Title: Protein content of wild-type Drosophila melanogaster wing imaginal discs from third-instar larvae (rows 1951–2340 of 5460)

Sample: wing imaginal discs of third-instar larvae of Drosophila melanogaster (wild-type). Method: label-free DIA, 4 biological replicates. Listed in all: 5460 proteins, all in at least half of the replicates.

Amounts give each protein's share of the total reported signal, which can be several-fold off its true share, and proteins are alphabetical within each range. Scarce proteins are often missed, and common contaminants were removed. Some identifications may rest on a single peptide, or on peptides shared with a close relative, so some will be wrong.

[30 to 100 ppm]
Eukaryotic translation initiation factor 4E transporter (4E-T); ATP-dependent RNA helicase abstrakt (abs); Activated Cdc42 kinase-like (Ack-like); Acylphosphatase-2 (Acyp2); Adenosine kinase (Adk3); AaRS-interacting multifunctional protein 3 (AIMP3); Probable ATP-dependent RNA helicase DDX52 (ais); Alpha-1,3/1,6-mannosyltransferase ALG2 (Alg2); Mannosyl-oligosaccharide alpha-1,2-mannosidase IA (alpha-Man-Ia); AMP deaminase (AMPdeam); RE22315p (anon-21Ca); Uncharacterized protein, isoform A (anon-WO0172774.89); Nedd8-activating enzyme E1 regulatory subunit (APP-BP1); ADP-ribosylation factor-like protein 6-interacting protein 1 (Arl6IP1).
Endoribonuclease Arlr (Arlr); Actin-related protein 10, isoform A (Arp10); Actin-related protein 2 (Arp2); Actin-related protein 8 (Arp8); Histone chaperone asf1 (asf1); Ada2a-containing complex component 3, isoform D (Atac3); Autophagy-related 18a, isoform E (Atg18a); Autophagy-related 8a, isoform A (Atg8a); Another transcription unit protein (Atu); Apoptosis and caspase activation inhibitor, isoform A (Aven); Babos, isoform A (babos); Protein bark beetle (bark); Bb in a boxcar, isoform C (bbc); Uncharacterized protein, isoform D (BcDNA:GH07466).
LP07417p (BcDNA:LP07417); RE12890p (BcDNA:RE12890); Beag (beag); Uncharacterized protein, isoform B (BEST:LD19244); Leucine carboxyl methyltransferase 1 (BG:DS09217.4); Small ribosomal subunit protein uS15m (bonsai); Bromodomain-containing protein homolog (Br140); Bromodomain containing 7/9 (Brd7-9); Bent, isoform F (bt); Cadherin-87A (Cad87A); Chromatin assembly factor 1, p105 subunit (Caf1-105); Chromatin assembly factor 1, p180 subunit (Caf1-180); Calpain-A (CalpA/CalpB/CalpC); Calpain-B (CalpB/CalpA/CalpC).
Vacuolar protein sorting-associated protein 33A (car); LD23434p (Ccdc6); Glyoxylate reductase/hydroxypyruvate reductase (CCG31673); Pre-mRNA-processing factor 17 (CDC40); Cyclin-dependent kinase 12 (Cdk12/Cdk5/Cdk2); Cyclin-dependent kinase 2 (Cdk2/Cdk12/Cdk5); Centrocortin, isoform A (Cen); Centromeric protein-C, isoform A (Cenp-C); LD36051p (CG10057); Tr-type G domain-containing protein (CG10162); GTP-binding protein 10 homolog (CG10628); Uncharacterized protein, isoform A (CG11578); Mitochondrial import inner membrane translocase subunit TIM44 (CG117799); Translation machinery-associated protein 7 homolog (CG13364).
Probable RNA-binding protein CG14230 (CG14230); FI03229p (CG18633); Queuine tRNA-ribosyltransferase accessory subunit 2 (CG3434); Ribosomal RNA small subunit methyltransferase NEP1 (CG3527); Mannose-P-dolichol utilization defect 1 protein homolog (CG3792); Protein SMG9 (CG3857); Uncharacterized protein (CG4410); Uncharacterized protein CG45078 (CG45078/CG45076/fau); Gastrulation defective protein 1 homolog (CG5543); Protein KRI1 homolog (CG5645); Armadillo repeat-containing protein 6 homolog (CG5721); PITH domain-containing protein CG6153 (CG6153); Tetratricopeptide repeat protein 14 homolog (CG6621); SAM50-like protein CG7639 (CG7639).
FI22004p1 (cg7879); VPS35 endosomal protein sorting factor-like (CG8202); Dymeclin (CG8230); ATP-dependent RNA helicase (cg9143); Probable ATP-dependent RNA helicase DDX55 homolog (CG9630); Putative oligosaccharyltransferase complex subunit CG9662 (CG9662); Golgi to ER traffic protein 4 homolog (CG9853); Chromodomain-helicase-DNA-binding protein 1 (Chd1); Probable cytosolic iron-sulfur protein assembly protein Ciao1 (Ciao1); Ciboulot, isoform A (cib); CIN85 and CD2AP related, isoform J (cindr); Transcription factor Clamp (Clamp); UMP-CMP kinase (Cmpk); Canopy b (CNPYb).
Cytochrome c oxidase assembly factor 7 homolog (Coa7); UPAR/Ly6 domain-containing protein cold (cold); Cytochrome c oxidase subunit (COX6B); Cleavage and polyadenylation specificity factor subunit 1 (Cpsf160); DENN domain-containing protein Crag (Crag); COP9 signalosome complex subunit 1b (CSN1b); CTCF (CTCF); RH39096p (CtsK2); Cullin 3, isoform F (Cul3); G2/mitotic-specific cyclin-A (CycA); Peptidyl-prolyl cis-trans isomerase (Cypl); Dynamin associated protein 160, isoform D (Dap160); Integrator complex subunit 7 (defl); Augmin complex subunit dgt5 (dgt5).
Protein diaphanous (dia); Discs large 5, isoform A (Dlg5); DNA methyltransferase 1-associated protein 1 (DMAP1); LD41874p (Dmel\CG10237); tRNA-dihydrouridine(47) synthase (Dmel\CG10463); Aldose 1-epimerase (Dmel\CG10467); Uncharacterized protein, isoform B (Dmel\CG10984); LD44267p (Dmel\CG1105); GH12965p (Dmel\CG11127); LD19061p (Dmel\CG11178); RE53401p (Dmel\CG1142); LD37516p (Dmel\CG11771); Sister chromatid cohesion protein DCC1 (Dmel\CG11788); GH09761p (Dmel\CG11892).
Uncharacterized protein, isoform G (Dmel\CG12065); RE59932p (Dmel\CG12121); LP01149p (Dmel\CG12237); LD10780p (Dmel\CG12325); RE69682p (Dmel\CG13001); U3 small nucleolar ribonucleoprotein protein MPP10 (Dmel\CG13097); GEO09659p1 (Dmel\CG13220); Palmitoyltransferase (Dmel\CG1407); PRA1 family protein (Dmel\CG1418); FI17948p1 (Dmel\CG14411); AT07420p (Dmel\CG14480); LD43047p (Dmel\CG14712); peptidylprolyl isomerase (Dmel\CG14715); LD45266p (Dmel\CG1575).
Diphthine--ammonia ligase (Dmel\CG1578); Putative ATP-dependent RNA helicase DHX57 (Dmel\CG1582); Uncharacterized protein, isoform C (Dmel\CG1607); LD41464p (Dmel\CG17002); VWFC domain-containing protein (Dmel\CG17211); Sterol carrier protein 2 (Dmel\CG17597); LP02352p (Dmel\CG18596); GEO05313p1 (Dmel\CG1943); LD41718p (Dmel\CG2260); HEAT repeat-containing protein 5A (Dmel\CG2747); LD21615p (Dmel\CG2875); GH14326p (Dmel\CG3045); RH07106p (Dmel\CG3061); RH42690p (Dmel\CG3198).
Calcyclin-binding protein (Dmel\CG3226); FI19011p1 (Dmel\CG32638); HECT-type E3 ubiquitin transferase (Dmel\CG3356); Uncharacterized protein, isoform A (Dmel\CG3679); HDC10707 (Dmel\CG43085); 18S rRNA aminocarboxypropyltransferase (Dmel\CG4338); Uncharacterized protein, isoform I (Dmel\CG43736); Uncharacterized protein (Dmel\CG4554); LD36772p (Dmel\CG4612); LD27920p (Dmel\CG4806); NADH-cytochrome b5 reductase (Dmel\CG5946); LD36024p (Dmel\CG6398); FI08815p (Dmel\CG6479); LD23187p (Dmel\CG6686).
RNA exonuclease 4 (Dmel\CG6833); Uncharacterized protein, isoform H (Dmel\CG7518); Amidase domain-containing protein (Dmel\CG7900); Arginine-hydroxylase NDUFAF5, mitochondrial (Dmel\CG8067); CG8675-PA (Dmel\CG8675); Uncharacterized protein, isoform C (Dmel\CG9784); Putative peptidyl-prolyl cis-trans isomerase dodo (dod); Transcription factor Dp (Dp); diphthine methyl ester synthase (Dph5); Dolichol-phosphate mannosyltransferase subunit 1 (Dpm1); Growth factor receptor-bound protein 2 (drk); Dual specificity mitogen-activated protein kinase kinase dSOR1 (Dsor1); tRNA-dihydrouridine(16/17) synthase [NAD(P)(+)]-like (Dus1); Ellipsoid body open, isoform C (ebo).
alpha-1,2-Mannosidase (Edem2); PH and SEC7 domain-containing protein (Efa6); Epidermal growth factor receptor (Egfr); Egalitarian, isoform B (egl); eIF-2B GDP-GTP exchange factor subunit epsilon (eIF2Bepsilon); eIF-4F 25 kDa subunit (eIF4E7); ER membrane protein complex subunit 3 (EMC3); ER membrane protein complex subunit 6 (EMC6); ER membrane protein complex subunit 7 (EMC7); Epithelial membrane protein, isoform B (emp); BRCA2-interacting transcriptional repressor EMSY (EMSY); Homeobox protein extradenticle (exd); Exocyst complex component 7 (Exo70); Exocyst complex component 8 (Exo84).
Fanconi anemia group D2 protein homolog (Fancd2); FI05230p (FBXL8); Flotillin-2 (Flo2); Farnesyl transferase alpha subunit, isoform A (Fnta); fumarate hydratase (Fum1); RNA-binding protein fusilli (fus); Frizzled-2 (fz2); UDP-glucose 4-epimerase (Gale); GTPase activating protein and centrosome-associated, isoform B (GAPcenA); Mannose-1-phosphate guanylyltransferase catalytic subunit beta (Gmppb); Probable glucosamine 6-phosphate N-acetyltransferase (Gnpnat); Gp150, isoform D (Gp150); Glycerol-3-phosphate dehydrogenase (Gpo1); Grasp65 (Grasp65).
Gamma-tubulin complex component 2 homolog (Grip84); Glutathione S-transferase D4 (GstD4); Glutathione S transferase E11, isoform A (GstE11); Very-long-chain (3R)-3-hydroxyacyl-CoA dehydratase (Hacd1); Beta hydroxy acid dehydrogenase 1, isoform A (Had1); HECT and RLD domain containing E3 ubiquitin ligase 4, isoform C (Herc4); Hexamethylene bisacetamide inducible, isoform B (Hexim); hydroxymethylbilane synthase (Hmbs); FI06908p (HP1b); RE23625p (HspB8); Integrator complex subunit 11 (IntS11); Integrator complex subunit 2 (IntS2); Integrator complex subunit 4 (IntS4); Jim, isoform F (jim).
PRA1 family protein (Jwa); JmjC domain-containing histone demethylation protein 1 (Kdm2); Kinesin-like protein unc-104 (Khc-73); Kinesin-like protein at 67A, isoform A (Klp67A); Defense protein l(2)34Fc (l(2)34Fc); FAD-dependent oxidoreductase domain-containing protein 1 homolog (l(2)37Bb); Protein lethal(2)essential for life (l(2)efl); Lethal (2) k14505, isoform A (l(2)k14505); La-related protein Larp4B (Larp4B); LIM and SH3 domain protein Lasp (Lasp); Mitochondrial proton/calcium exchanger protein (Letm1); Longitudinals lacking protein, isoforms F/I/K/T (lola); Longitudinals lacking protein-like (lolal); phosphatidate phosphatase (Lpin).
Liquid facets-Related, isoform D (lqfR); Protein mothers against dpp (Mad); Inner nuclear membrane protein Man1 (MAN1); Transmembrane GTPase Marf (Marf); MAU2 chromatid cohesion factor homolog (Mau2); Myosin binding subunit, isoform O (Mbs); Major facilitator superfamily transporter 16, isoform B (MFS16); Myosin-2 essential light chain (Mlc-c); MMS19 nucleotide excision repair protein (Mms19); Serine/threonine-protein kinase minibrain (mnb); Protein MON2 homolog (mon2); Melanization protease 1 (MP1/SPE); GEO07784p1 (Mpp6); Mitochondrial-processing peptidase subunit alpha (Mppa).
Large ribosomal subunit protein uL1m (mRpL1); Large ribosomal subunit protein bL35m (mRpL35); Large ribosomal subunit protein mL41 (mRpL41); Mitochondrial ribosomal protein L43 (mRpL43); Large ribosomal subunit protein uL29m (mRpL47); 39S ribosomal protein L50, mitochondrial (mRpL50); Small ribosomal subunit protein mS25 (mRpS25); Probable DNA mismatch repair protein Msh6 (Msh6); Peptide methionine sulfoxide reductase (MsrA); Mustard, isoform V (mtd); Miles to go, isoform E (mtgo); Phosphatidylinositol-3-phosphate phosphatase (Mtmr6); Serine/threonine-protein kinase mTor (mTor); Multi sex combs, isoform A (mxc).
N-alpha-acetyltransferase 40 (Naa40); Zinc finger CCCH domain-containing protein 14 (Nab2); Glutamine-dependent NAD(+) synthetase (Nadsyn); Na[+]-dependent inorganic phosphate cotransporter, isoform A (NaPi-T); Nicotinate phosphoribosyltransferase (Naprt); ATP-dependent (S)-NAD(P)H-hydrate dehydratase (Naxd); Sodium chloride cotransporter 69, isoform E (Ncc69); Pre-mRNA-splicing factor CWC22 homolog (ncm); Nicastrin (Nct); NADH dehydrogenase [ubiquinone] iron-sulfur protein 3, mitochondrial (ND-30); Complex I-49kD (ND-49); HL01062p (nebu); Negative elongation factor E (Nelf-E); Neprilysin-2 (Nep2).
Nipped-B protein (Nipped-B); Nitrilase and fragile histidine triad fusion protein NitFhit (NitFhit); GH08677p (nmd); FI21821p1 (nmdyn-D7); Nucleolar complex protein 3 (Noc3); H/ACA ribonucleoprotein complex subunit 3 (Nop10); Protein kintoun (Nop17l); Neuronal synaptobrevin (nSyb); NTPase, isoform F (NTPase); Iron-sulfur cluster transfer protein Nubpl (Nubpl); Obelus (obe); Opossum, isoform A (opm); Origin recognition complex subunit 5 (Orc5); Oxysterol-binding protein (Orp8).
Oxysterol-binding protein (Osbp); NSFL1 cofactor p47 (p47); Pyrroline-5-carboxylate reductase (P5cr); PAN2-PAN3 deadenylation complex subunit PAN3 (PAN3); GH23568p (parvin); ATP-dependent RNA helicase DHX8 (pea/Dhx15); Protein pelota (pelo); 6-phosphofructo 2-kinase/fructose 2,6-bisphosphatase long form (Pfrx); Polypeptide N-acetylgalactosaminyltransferase 1 (Pgant1); Polypeptide N-acetylgalactosaminyltransferase 5 (Pgant5); N-acetylgalactosaminyltransferase 7 (Pgant7); Probable 6-phosphogluconolactonase (Pgls); Phosphatidylinositol glycan anchor biosynthesis class S (PIG-S); CDP-diacylglycerol--inositol 3-phosphatidyltransferase (Pis).
cAMP-dependent protein kinase type I regulatory subunit (Pka-R1); GM01519p (Pld3); Serine/threonine-protein kinase pelle (pll); Procollagen-lysine,2-oxoglutarate 5-dioxygenase (Plod); Phosphatase 1 nuclear targeting subunit, isoform D (PNUTS); DNA polymerase alpha subunit B (PolA2); Polymerase (DNA-directed), delta interacting protein 2, isoform B (POLDIP2); LD14127p (Polr1E); DNA-directed RNA polymerases I, II, and III subunit RPABC3 (Polr2H); poly(A)-specific ribonuclease (Pop2); Serine/threonine-protein phosphatase alpha-1 isoform (Pp1alpha-96A/Pp1-87B/flw/…); Bifunctional phosphopantetheine adenylyltransferase - Dephospho-CoA kinase (Ppat-Dpck); Low molecular weight phosphotyrosine protein phosphatase 1 (primo-1); PRL-1 phosphatase (PRL-1).
Pre-mRNA-splicing factor 38 (Prp38); Thioredoxin domain-containing protein 5 homolog (prtp); Proteasome assembly chaperone 1 (PSMG1); 28S rRNA (uridine-N(3))-methyltransferase (ptch); Pseudouridine synthase 1, isoform B (Pus1); Pyridine nucleotide-disulfide oxidoreductase domain-containing protein 1 (Pyroxd1); DNA repair protein RAD50 (rad50); GH04846p (RagA-B); Ran-binding proteins 9/10 homolog (RanBPM); small monomeric GTPase (Rap2l); Raptor, isoform B (raptor); RE32990p (Rbf2); LD45860p (REG); rhomboid protease (rho-4).
Rho GTPase activating protein at 1A, isoform E (RhoGAP1A); Rho GTPase-activating protein 92B (RhoGAP92B); 26S proteasome non-ATPase regulatory subunit 14 (Rpn11); Ribosomal RNA-processing protein 4 (Rrp4); Probable RNA 3'-terminal phosphate cyclase-like protein (Rtc1); LD34181p (SA1); LD18904p (schlank); Protein scalloped (sd); Secretory 16, isoform I (Sec16); Secretory 24AB, isoform A (Sec24AB); serine--tRNA ligase (SerRS-m); Splicing factor 3B subunit 6 (Sf3b6); SH3 domain-binding glutamic acid-rich protein homolog (Sh3beta); LP07472p (SKI3).
Phosphatidylinositol 4-phosphate 5-kinase type-1 sktl (sktl); Pre-mRNA-splicing factor Slu7 (Slu7); Protein strawberry notch (sno); Sorting nexin-3 (Snx3); Sorbitol dehydrogenase (Sodh2); Aminopeptidase (SP1029); FI18193p1 (spdi); Phenoloxidase-activating factor 2 (Sph35); Sphingosine-1-phosphate lyase (Sply); FI01422p (Spn43Ab); Transcription elongation factor SPT4 (spt4); Succinate-semialdehyde dehydrogenase (Ssadh); EG:132E8.1 protein (ssx); Su(Var)2-HP2, isoform A (Su(var)2-HP2).
Protein suppressor of variegation 3-7 (Su(var)3-7); phosphoinositide 5-phosphatase (Synj); Transcription initiation factor TFIID subunit 2 (Taf2); TBP-associated factor 3 (Taf3); Transcription initiation factor TFIID subunit 5 (Taf5); Transcription initiation factor TFIID subunit 9 (Taf9); IP13216p (tank); Serine/threonine-protein kinase Tao (Tao); Serine/threonine-protein kinase ATM (tefu); THO complex subunit 6 (thoc6); Transmembrane 9 superfamily member (TM9SF3); Transportin-1 (Tnpo); Toll-like receptor Tollo (Tollo); RE12073p (Trabd).
Tetraspanin (Tsp42Ea); TRPL translocation defect protein 14 (Ttd14); Protein tramtrack, alpha isoform (ttk); Tweedlebeta (Twdlbeta); Nedd8-activating enzyme E1 catalytic subunit (Uba3); Ubiquitin-like domain-containing CTD phosphatase 1 (Ublcp1); Ubiquitin carboxyl-terminal hydrolase (Uch-L5); Uracil-DNA degrading factor, isoform B (Ude); E3 UFM1-protein ligase 1 homolog (Ufl1); Probable Ufm1-specific protease 2 (Ufsp2); RE04053p (Upf2); UpSET, isoform A (upSET); Protein ultraspiracle (usp); Ubiquitin carboxyl-terminal hydrolase 16/45 (Usp16-45).
Ubiquitin carboxyl-terminal hydrolase 30 homolog (Usp30); LD02225p (Utx); Vang-like protein (Vang); V-type proton ATPase subunit E (Vha26); V-type proton ATPase subunit C (Vha44); Protein virilizer (vir); DDB1- and CUL4-associated factor 7 (wap); Protein yellow (yellow-c); Ubiquitin thioesterase Otu1 (Yod1); Protein yippee (Ype); LD23375p (ZnT86D); Zinc finger protein ZPR1 (Zpr1).